**cysE – Serine acetyltransferase, Staphylococcus aureus [A0A0H2XK24]**

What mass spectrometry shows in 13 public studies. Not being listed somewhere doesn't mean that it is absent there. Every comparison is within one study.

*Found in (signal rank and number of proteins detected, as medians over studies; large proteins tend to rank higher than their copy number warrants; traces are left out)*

  cultured cells	rank 660 of 1300 (11 studies, middle half 620 to 760)

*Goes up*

  vancomycin (8 µg/mL, 30 min) vs untreated [cultures of vancomycin-intermediate Staphylococcus aureus strain JKD6008 grown in Mueller-Hinton medium]: 2× (n=3)
  16 h vs 3 h of growth [cells of Staphylococcus aureus USA300 LAC grown in TSB]: 1.6× (n=4)
  cefazolin (16 µg/mL) vs untreated [Staphylococcus aureus USA300 JE2 cultures in BHI broth]: 1.5× (n=3)
  growth on bovine serum vs growth on BHI [Staphylococcus aureus JE2 (MRSA) cultures grown on agar]: 2.1× (n=5)

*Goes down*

  nanopillar surface NW-850-5 vs smooth titanium control surface [Staphylococcus aureus Newman cells recovered from titanium discs after 24 h]: 3.2× (n=3)
  crizotinib (0.5x MIC, 1 h) vs untreated [S. aureus Newman cultured in TSB]: 1.5× (n=3)
  crizotinib (0.5x MIC, 2 h) vs untreated [S. aureus Newman cultured in TSB]: 1.7× (n=3)
  6 µM L15 (5 h) vs DMSO [Staphylococcus aureus USA300 Lac (JE2) cells]: 1.6× (n=4)
  growth in milk vs growth on bovine serum [Staphylococcus aureus JE2 (MRSA) cultures grown on agar]: 2.2× (n=5)